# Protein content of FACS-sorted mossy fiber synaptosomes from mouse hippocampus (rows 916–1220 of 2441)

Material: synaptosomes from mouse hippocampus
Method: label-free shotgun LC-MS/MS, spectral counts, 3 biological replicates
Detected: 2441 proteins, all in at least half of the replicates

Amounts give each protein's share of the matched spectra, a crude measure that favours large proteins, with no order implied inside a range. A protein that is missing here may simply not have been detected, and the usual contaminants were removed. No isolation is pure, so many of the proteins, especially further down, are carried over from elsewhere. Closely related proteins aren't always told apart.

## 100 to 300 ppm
Gene	Protein name	Usual location
Abcd3	ATP-binding cassette sub-family D member 3	peroxisome
Abhd6	Monoacylglycerol lipase ABHD6	late endosome membrane and lysosome
Abi2	Abl interactor 2	cell projection and lamellipodium
Ablim1	Actin-binding LIM protein 1	cytoplasm and cytoskeleton
Acadsb	Short/branched chain specific acyl-CoA dehydrogenase, mitochondrial	mitochondrion
Aco1	Cytoplasmic aconitate hydratase	cytoplasm and cytosol
Acot2	Acyl-coenzyme A thioesterase 2, mitochondrial	mitochondrion
Acsl1	Long-chain-fatty-acid--CoA ligase 1	mitochondrion and peroxisome
Acss1	Acetyl-coenzyme A synthetase 2-like, mitochondrial	mitochondrion
Actr10	Actin-related protein 10	cytoplasm and cytoskeleton
Adgrb1	Adhesion G protein-coupled receptor B1	cell membrane and cell projection
Adgrb3	Adhesion G protein-coupled receptor B3	cell membrane
Adss2	Adenylosuccinate synthetase isozyme 2	cytoplasm and mitochondrion
Agpat1	1-acyl-sn-glycerol-3-phosphate acyltransferase alpha	endoplasmic reticulum
Ahcyl2	Putative adenosylhomocysteinase 3	cytoplasm and microsome
Ak3	GTP:AMP phosphotransferase AK3, mitochondrial	mitochondrion
Ak5	Adenylate kinase isoenzyme 5	cytoplasm
Aldh3a2	Aldehyde dehydrogenase family 3 member A2	membrane and microsome membrane
Anxa11	Annexin A11	cytoplasm and melanosome
Ap2s1	AP-2 complex subunit sigma	cell membrane and membrane
Apoe	Apolipoprotein E	secreted and extracellular space
App	Amyloid-beta precursor protein	cell membrane and membrane
Appl1	DCC-interacting protein 13-alpha	early endosome membrane and nucleus
Arf5	ADP-ribosylation factor 5	Golgi and cytoplasm
Arfgef3	Brefeldin A-inhibited guanine nucleotide-exchange protein 3	cytoplasmic vesicle and secretory vesicle
Arfip2	Arfaptin-2	Golgi
Arhgap21	Rho GTPase-activating protein 21	Golgi and cell junction
Arhgap35	Rho GTPase-activating protein 35	cytoplasm and cytoskeleton
Arl6ip5	PRA1 family protein 3	endoplasmic reticulum and cell membrane
Arl8a	ADP-ribosylation factor-like protein 8A	late endosome membrane and lysosome
Arl8b	ADP-ribosylation factor-like protein 8B	late endosome membrane and lysosome
Armc10	Armadillo repeat-containing protein 10	endoplasmic reticulum and mitochondrion
Arvcf	Splicing regulator ARVCF	cell junction and adherens junction
Asap1	Arf-GAP with SH3 domain, ANK repeat and PH domain-containing protein 1	cytoplasm and membrane
Atad1	Outer mitochondrial transmembrane helix translocase	mitochondrion and peroxisome
Atp5f1d	ATP synthase F(1) complex subunit delta, mitochondrial	mitochondrion
Atp5me	ATP synthase F(0) complex subunit e, mitochondrial	mitochondrion
Atp5mf	ATP synthase F(0) complex subunit f, mitochondrial	mitochondrion
Atp5mg	ATP synthase F(0) complex subunit g, mitochondrial	mitochondrion
Atp6v1f	V-type proton ATPase subunit F	cytoplasmic vesicle and secretory vesicle
Auh	Methylglutaconyl-CoA hydratase, mitochondrial	mitochondrion
Begain	Brain-enriched guanylate kinase-associated protein	cytoplasm and membrane
Blmh	Bleomycin hydrolase	cytoplasm and cytoplasmic granule
Cadps2	Calcium-dependent secretion activator 2	cytoplasmic vesicle membrane and synapse
Calb1	Calbindin	
Camk4	Calcium/calmodulin-dependent protein kinase type IV	cytoplasm and nucleus
Capn2	Calpain-2 catalytic subunit	cytoplasm and cell membrane
Cat	Catalase	peroxisome
Ccny	Cyclin-Y	cell membrane
Cdc37	Hsp90 co-chaperone Cdc37	cytoplasm
Cdc42bpb	Serine/threonine-protein kinase MRCK beta	cytoplasm and cell membrane
Cdh11	Cadherin-11	cell membrane
Cdh13	Cadherin-13	cell membrane and cytoplasm
Cdk5	Cyclin-dependent kinase 5	nucleus and cytoplasm
Cep170b	Centrosomal protein of 170 kDa protein B	cytoplasm and cytoskeleton
Clasp1	CLIP-associating protein 1	cytoplasm and cytoskeleton
Clmn	Calmin	membrane and cytoplasm
Clpp	ATP-dependent Clp protease proteolytic subunit, mitochondrial	mitochondrion
Clta	Clathrin light chain A	cytoplasmic vesicle membrane and membrane
Clu	Clusterin	secreted and nucleus
Clybl	Citramalyl-CoA lyase, mitochondrial	mitochondrion
Cops3	COP9 signalosome complex subunit 3	cytoplasm and nucleus
Cops6	COP9 signalosome complex subunit 6	cytoplasm and nucleus
Coq9	Ubiquinone biosynthesis protein COQ9, mitochondrial	mitochondrion
Coro1b	Coronin-1B	cytoplasm and cytoskeleton
Cox5b	Cytochrome c oxidase subunit 5B, mitochondrial	mitochondrion
Cox6b1	Cytochrome c oxidase subunit 6B1	mitochondrion
Cox6c	Cytochrome c oxidase subunit 6C	mitochondrion
Cpne7	Copine-7	cytoplasm and nucleus
Cpt1c	Palmitoyl thioesterase CPT1C	synapse and cell projection
Crat	Carnitine O-acetyltransferase	endoplasmic reticulum and peroxisome
Crk	Adapter molecule crk	cytoplasm and cell membrane
Crtac1	Cartilage acidic protein 1	secreted and extracellular space
Csnk2a2	Casein kinase II subunit alpha'	nucleus and cytoplasm
Csrp1	Cysteine and glycine-rich protein 1	nucleus
Ctnna1	Catenin alpha-1	cytoplasm and cytoskeleton
Cul5	Cullin-5	nucleus
Cxadr	Coxsackievirus and adenovirus receptor homolog	cell membrane and basolateral cell membrane
Cyb5r1	NADH-cytochrome b5 reductase 1	membrane
Cyria	CYFIP-related Rac1 interactor A	membrane
Dbt	Lipoamide acyltransferase component of branched-chain alpha-keto acid dehydrogenase complex, mitochondrial	mitochondrion
Ddb1	DNA damage-binding protein 1	cytoplasm and nucleus
Ddost	Dolichyl-diphosphooligosaccharide--protein glycosyltransferase 48 kDa subunit	endoplasmic reticulum
Ddx3x	ATP-dependent RNA helicase DDX3X	cell membrane and nucleus
Dgkb	Diacylglycerol kinase beta	postsynaptic cell membrane and cell membrane
Dhrs1	Dehydrogenase/reductase SDR family member 1	endoplasmic reticulum
Diras2	GTP-binding protein Di-Ras2	cell membrane
Dmtn	Dematin	cytoplasm and cytosol
Dnaja1	DnaJ homolog subfamily A member 1	membrane and cytoplasm
Dnaja3	DnaJ homolog subfamily A member 3, mitochondrial	mitochondrion and cytoplasm
Dnajc11	DnaJ homolog subfamily C member 11	mitochondrion
Dpp3	Dipeptidyl peptidase 3	cytoplasm and cytosol
Dusp3	Dual specificity protein phosphatase 3	nucleus and cytoplasm
Dynll1	Dynein light chain 1, cytoplasmic	cytoplasm and cytoskeleton
Eci1	Enoyl-CoA delta isomerase 1, mitochondrial	mitochondrion
Eef1d	Elongation factor 1-delta	nucleus
Eef1g	Elongation factor 1-gamma	
Eif4b	Eukaryotic translation initiation factor 4B	
Eif5a/Eif5a2	Eukaryotic translation initiation factor 5A-1	cytoplasm and nucleus
Elmo2	Engulfment and cell motility protein 2	cytoplasm and cytosol
Enah	Protein enabled homolog	cytoplasm and cytoskeleton
Ephb2	Ephrin type-B receptor 2	cell membrane and cell projection
Erlin2/Erlin1	Erlin-2	endoplasmic reticulum
Exoc4	Exocyst complex component 4	midbody and midbody ring
Exoc7	Exocyst complex component 7	cytoplasm and cytosol
Exog	Nuclease EXOG, mitochondrial	mitochondrion
Fabp3	Fatty acid-binding protein, heart	cytoplasm
Fabp5	Fatty acid-binding protein 5	cytoplasm and nucleus
Fahd2a	Oxaloacetate tautomerase Fahd2a, mitochondrial	mitochondrion
Fkbp1a	Peptidyl-prolyl cis-trans isomerase FKBP1A	cytoplasm and cytosol
Fkbp8	Peptidyl-prolyl cis-trans isomerase FKBP8	mitochondrion
Frrs1l	DOMON domain-containing protein FRRS1L	cell membrane and synapse
Fsd1	Fibronectin type III and SPRY domain-containing protein 1	cytoplasm and cytoskeleton
Gabbr1	Gamma-aminobutyric acid type B receptor subunit 1	cell membrane and postsynaptic cell membrane
Gabrb1	Gamma-aminobutyric acid receptor subunit beta-1	postsynaptic cell membrane and cell membrane
Gabrb3	Gamma-aminobutyric acid receptor subunit beta-3	postsynaptic cell membrane and cell membrane
Gabrg2	Gamma-aminobutyric acid receptor subunit gamma-2	postsynaptic cell membrane and cell membrane
Gldc	Glycine dehydrogenase (decarboxylating), mitochondrial	mitochondrion
Glod4	Glyoxalase domain-containing protein 4	mitochondrion
Gng2	Guanine nucleotide-binding protein G(I)/G(S)/G(O) subunit gamma-2	cell membrane
Gng3	Guanine nucleotide-binding protein G(I)/G(S)/G(O) subunit gamma-3	cell membrane
Gnl1	Guanine nucleotide-binding protein-like 1	
Gps1	COP9 signalosome complex subunit 1	cytoplasm and nucleus
Grb2	Growth factor receptor-bound protein 2	nucleus and cytoplasm
Gripap1	GRIP1-associated protein 1	early endosome membrane and recycling endosome membrane
Grk2	Beta-adrenergic receptor kinase 1	cytoplasm and cell membrane
Gsk3a	Glycogen synthase kinase-3 alpha	
Gtf2i	General transcription factor II-I	cytoplasm and nucleus
Gucy1b1	Guanylate cyclase soluble subunit beta-1	cytoplasm
Hagh	Hydroxyacylglutathione hydrolase, mitochondrial	mitochondrion and cytoplasm
Hdhd2	Haloacid dehalogenase-like hydrolase domain-containing protein 2	
Hgs	Hepatocyte growth factor-regulated tyrosine kinase substrate	cytoplasm and early endosome membrane
Hibch	3-hydroxyisobutyryl-CoA hydrolase, mitochondrial	mitochondrion
Hip1r	Huntingtin-interacting protein 1-related protein	cytoplasm and perinuclear region
Hmgcl	Hydroxymethylglutaryl-CoA lyase, mitochondrial	mitochondrion and peroxisome
Hmox2	Heme oxygenase 2	microsome membrane and endoplasmic reticulum
Hnrnpa2b1	Heterogeneous nuclear ribonucleoproteins A2/B1	nucleus and nucleoplasm
Hnrnpk	Heterogeneous nuclear ribonucleoprotein K	cytoplasm and nucleus
Hprt1	Hypoxanthine-guanine phosphoribosyltransferase	cytoplasm
Hsd17b12	Very-long-chain 3-oxoacyl-CoA reductase	endoplasmic reticulum
Ide	Insulin-degrading enzyme	cytoplasm and cytosol
Ildr2	Immunoglobulin-like domain-containing receptor 2	endoplasmic reticulum and cell junction
Iqsec3	IQ motif and SEC7 domain-containing protein 3	cytoplasm and postsynaptic density
Itgav	Integrin alpha-V	cell membrane and cell junction
Kbtbd11	Kelch repeat and BTB domain-containing protein 11	
Kcnd2	A-type voltage-gated potassium channel KCND2	cell membrane and cell projection
Kcnma1	Calcium-activated potassium channel subunit alpha-1	cell membrane
Kit	Mast/stem cell growth factor receptor Kit	cell membrane and cytoplasm
Lancl1	Glutathione S-transferase LANCL1	cytoplasm and cell membrane
Lmnb1	Lamin-B1	nucleus
Lrpap1	Alpha-2-macroglobulin receptor-associated protein	rough endoplasmic reticulum lumen and endoplasmic reticulum
Lrrc4b	Leucine-rich repeat-containing protein 4B	membrane and presynaptic cell membrane
Lypla2	Acyl-protein thioesterase 2	cytoplasm
Mark3	MAP/microtubule affinity-regulating kinase 3	cell membrane and cell projection
Mblac2	Acyl-coenzyme A thioesterase MBLAC2	endoplasmic reticulum and cell membrane
Mccc2	Methylcrotonoyl-CoA carboxylase beta chain, mitochondrial	mitochondrion
Mecr	Enoyl-[acyl-carrier-protein] reductase, mitochondrial	mitochondrion
Mical3	[F-actin]-monooxygenase MICAL3	cytoplasm and cell cortex
Mprip	Myosin phosphatase Rho-interacting protein	cytoplasm and cytoskeleton
Mtch1	Mitochondrial carrier homolog 1	mitochondrion
Mtnd4	NADH-ubiquinone oxidoreductase chain 4	mitochondrion
Mtnd5	NADH-ubiquinone oxidoreductase chain 5	mitochondrion
Mtx1	Metaxin-1	mitochondrion
Mtx2	Metaxin-2	mitochondrion
Myh14	Myosin-14	
Myl12b	Myosin regulatory light chain 12B	
Nap1l1	Nucleosome assembly protein 1-like 1	nucleus and cytoplasm
Nars1	Asparagine--tRNA ligase, cytoplasmic	cytoplasm
Nav1	Neuron navigator 1	cytoplasm and cytoskeleton
Naxe	NAD(P)H-hydrate epimerase	mitochondrion and secreted
Ncald	Neurocalcin-delta	
Ncs1	Neuronal calcium sensor 1	Golgi and postsynaptic density
Ndrg4	Protein NDRG4	cytoplasm and cytosol
Ndufa4	Cytochrome c oxidase subunit NDUFA4	mitochondrion
Ndufa6	NADH dehydrogenase [ubiquinone] 1 alpha subcomplex subunit 6	mitochondrion
Ndufa7	NADH dehydrogenase [ubiquinone] 1 alpha subcomplex subunit 7	mitochondrion
Ndufa8	NADH dehydrogenase [ubiquinone] 1 alpha subcomplex subunit 8	mitochondrion
Ndufb7	NADH dehydrogenase [ubiquinone] 1 beta subcomplex subunit 7	mitochondrion
Ndufb8	NADH dehydrogenase [ubiquinone] 1 beta subcomplex subunit 8, mitochondrial	mitochondrion
Ndufs5	NADH dehydrogenase [ubiquinone] iron-sulfur protein 5	mitochondrion
Ndufs7	NADH dehydrogenase [ubiquinone] iron-sulfur protein 7, mitochondrial	mitochondrion
Nebl	LIM zinc-binding domain-containing Nebulette	cytoplasm
Nectin1	Nectin-1	cell membrane and cell junction
Nedd4l	E3 ubiquitin-protein ligase NEDD4-like	cytoplasm and Golgi
Neo1	Neogenin	cell membrane
Nfs1	Cysteine desulfurase	mitochondrion
Nlgn2	Neuroligin-2	cell membrane and postsynaptic cell membrane
Nln	Neurolysin, mitochondrial	mitochondrion and cytoplasm
Nono	Non-POU domain-containing octamer-binding protein	nucleus and nucleolus
Nrp2	Neuropilin-2	membrane
Numbl	Numb-like protein	cytoplasm
Ola1	Obg-like ATPase 1	cytoplasm and nucleus
Pacsin2	Protein kinase C and casein kinase substrate in neurons protein 2	cytoplasm and cytoskeleton
Pafah1b2	Platelet-activating factor acetylhydrolase IB subunit alpha2	cytoplasm
Paics	Bifunctional phosphoribosylaminoimidazole carboxylase/phosphoribosylaminoimidazole succinocarboxamide synthetase	
Pcsk1n	ProSAAS	secreted and Golgi
Pea15	Astrocytic phosphoprotein PEA-15	cytoplasm
Pfn2	Profilin-2	cytoplasm and cytoskeleton
Pgam5	Serine/threonine-protein phosphatase PGAM5, mitochondrial	mitochondrion
Pgd	6-phosphogluconate dehydrogenase, decarboxylating	cytoplasm
Pgls	6-phosphogluconolactonase	cytoplasm
Pitrm1	Presequence protease, mitochondrial	mitochondrion
Plp1	Myelin proteolipid protein	cell membrane and myelin membrane
Pls3	Plastin-3	cytoplasm
Plxna2	Plexin-A2	cell membrane
Plxnb2	Plexin-B2	cell membrane
Plxnc1	Plexin-C1	membrane
Pmpca	Mitochondrial-processing peptidase subunit alpha	mitochondrion
Ppa2	Inorganic pyrophosphatase 2, mitochondrial	mitochondrion
Ppib	Peptidyl-prolyl cis-trans isomerase B	endoplasmic reticulum and melanosome
Ppid	Peptidyl-prolyl cis-trans isomerase D	cytoplasm and nucleus
Ppm1h	Protein phosphatase 1H	nucleus and cytoplasm
Ppp1r12a	Protein phosphatase 1 regulatory subunit 12A	cytoplasm and cytoskeleton
Ppp5c	Serine/threonine-protein phosphatase 5	nucleus and cytoplasm
Prkar1a	cAMP-dependent protein kinase type I-alpha regulatory subunit	cell membrane
Prodh	Proline dehydrogenase 1, mitochondrial	mitochondrion
Prpsap2	Phosphoribosyl pyrophosphate synthase-associated protein 2	
Prrt3	Proline-rich transmembrane protein 3	membrane
Prune1	Exopolyphosphatase PRUNE1	cytoplasm and nucleus
Psma5	Proteasome subunit alpha type-5	cytoplasm and nucleus
Psma7	Proteasome subunit alpha type-7	cytoplasm and nucleus
Psmb4	Proteasome subunit beta type-4	cytoplasm and nucleus
Psmb7	Proteasome subunit beta type-7	cytoplasm and nucleus
Psmc1	26S proteasome regulatory subunit 4	cytoplasm and nucleus
Psmc2	26S proteasome regulatory subunit 7	cytoplasm
Psmc3	26S proteasome regulatory subunit 6A	cytoplasm and nucleus
Psmc5	26S proteasome regulatory subunit 8	cytoplasm and nucleus
Psmc6	26S proteasome regulatory subunit 10B	cytoplasm and nucleus
Psmd11	26S proteasome non-ATPase regulatory subunit 11	
Psmd3	26S proteasome non-ATPase regulatory subunit 3	
Ptges2	Prostaglandin E synthase 2	Golgi and nucleus
Ptpa	Serine/threonine-protein phosphatase 2A activator	cytoplasm and nucleus
Ptpn11	Tyrosine-protein phosphatase non-receptor type 11	cytoplasm
Ptprn2	Receptor-type tyrosine-protein phosphatase N2	cytoplasmic vesicle and secretory vesicle membrane
Pura	Transcriptional activator protein Pur-alpha	nucleus
Pycr2	Pyrroline-5-carboxylate reductase 2	cytoplasm and mitochondrion
Rab21	Ras-related protein Rab-21	endoplasmic reticulum and Golgi
Rab3gap1	Rab3 GTPase-activating protein catalytic subunit	cytoplasm and endoplasmic reticulum
Rab3gap2	Rab3 GTPase-activating protein non-catalytic subunit	cytoplasm and endoplasmic reticulum
Rab4b	Ras-related protein Rab-4B	cell membrane and early endosome membrane
Rab5b	Ras-related protein Rab-5B	cell membrane and early endosome membrane
Rabl6	Rab-like protein 6	nucleus and cytoplasm
Ran	GTP-binding nuclear protein Ran	nucleus and cytoplasm
Rap1gap	Rap1 GTPase-activating protein 1	Golgi
Rdh14	Retinol dehydrogenase 14	
Reep2	Receptor expression-enhancing protein 2	membrane
Rmdn3	Regulator of microtubule dynamics protein 3	mitochondrion and cytoplasm
Robo1/Robo2	Roundabout homolog 1	cell membrane and cell projection
Rpn2	Dolichyl-diphosphooligosaccharide--protein glycosyltransferase subunit 2	endoplasmic reticulum
Scamp5	Secretory carrier-associated membrane protein 5	cell membrane and Golgi
Sec31a	Protein transport protein Sec31A	cytoplasm and cytoplasmic vesicle
Sgta	Small glutamine-rich tetratricopeptide repeat-containing protein alpha	cytoplasm and nucleus
Sh3gl3	Endophilin-A3	cytoplasm and early endosome membrane
Shisa7	Protein shisa-7	postsynaptic density membrane
Skp1	S-phase kinase-associated protein 1	
Slc25a18	Mitochondrial glutamate carrier 2	mitochondrion
Slc25a23	Mitochondrial adenyl nucleotide antiporter SLC25A23	mitochondrion
Slc6a11	Sodium- and chloride-dependent GABA transporter 3	cell membrane
Slc6a7	Sodium-dependent proline transporter	synaptic cell membrane
Slc7a14	Solute carrier family 7 member 14	lysosome
Smpd3	Sphingomyelin phosphodiesterase 3	Golgi and cell membrane
Sncb	Beta-synuclein	cytoplasm
Snx2	Sorting nexin-2	early endosome membrane and cell projection
Snx27	Sorting nexin-27	early endosome membrane and cytoplasm
Sorbs2	Sorbin and SH3 domain-containing protein 2	cytoplasm and perinuclear region
Stim2	Stromal interaction molecule 2	endoplasmic reticulum
Strap	Serine-threonine kinase receptor-associated protein	cytoplasm and nucleus
Stum	Protein stum homolog	membrane
Stx6	Syntaxin-6	Golgi and recycling endosome membrane
Stx7	Syntaxin-7	early endosome membrane
Sult4a1	Sulfotransferase 4A1	cytoplasm
Syngr1	Synaptogyrin-1	cytoplasmic vesicle and secretory vesicle
Syngr3	Synaptogyrin-3	cytoplasmic vesicle and secretory vesicle
Syt3	Synaptotagmin-3	cell membrane and cytoplasmic vesicle
Tanc2	Protein TANC2	cell projection and dendritic spine
Taok1	Serine/threonine-protein kinase TAO1	cytoplasm
Thnsl1	Threonine synthase-like 1	
Thop1	Thimet oligopeptidase	cytoplasm
Timm44	Mitochondrial import inner membrane translocase subunit TIM44	mitochondrion
Timm50	Mitochondrial import inner membrane translocase subunit TIM50	mitochondrion
Tnik	Traf2 and NCK-interacting protein kinase	nucleus and cytoplasm
Tnpo2	Transportin-2	cytoplasm and nucleus
Tollip	Toll-interacting protein	cytoplasm and endosome
Tom1	Target of Myb1 membrane trafficking protein	cytoplasm and endosome membrane
Tomm22	Mitochondrial import receptor subunit TOM22 homolog	mitochondrion
Tpm1	Tropomyosin alpha-1 chain	cytoplasm and cytoskeleton
Tprg1l	Tumor protein p63-regulated gene 1-like protein	cytoplasmic vesicle and secretory vesicle
Tpt1	Translationally-controlled tumor protein	cytoplasm
Tsfm	Elongation factor Ts, mitochondrial	mitochondrion
Twf1	Twinfilin-1	cytoplasm and cytoskeleton
Twf2	Twinfilin-2	cytoplasm and cytoskeleton
Ube2n	Ubiquitin-conjugating enzyme E2 N	nucleus and cytoplasm
Ubr4	E3 ubiquitin-protein ligase UBR4	cytoplasm and cytoskeleton
Uggt1	UDP-glucose:glycoprotein glucosyltransferase 1	endoplasmic reticulum
Ugp2	UTP--glucose-1-phosphate uridylyltransferase	cytoplasm
Usp14	Ubiquitin carboxyl-terminal hydrolase 14	cytoplasm and cell membrane
Vapb	Vesicle-associated membrane protein-associated protein B	endoplasmic reticulum
Vcam1	Vascular cell adhesion protein 1	cell membrane and secreted
Vcan	Versican core protein	secreted and extracellular space
Vps29	Vacuolar protein sorting-associated protein 29	cytoplasm and membrane
Wars1	Tryptophan--tRNA ligase, cytoplasmic	cytoplasm
Wdr13	WD repeat-containing protein 13	nucleus
Wdr48	WD repeat-containing protein 48	nucleus and cytoplasm
Wnk2	Serine/threonine-protein kinase WNK2	cytoplasm and cell membrane
Ykt6	Synaptobrevin homolog YKT6	cytoplasm and cytosol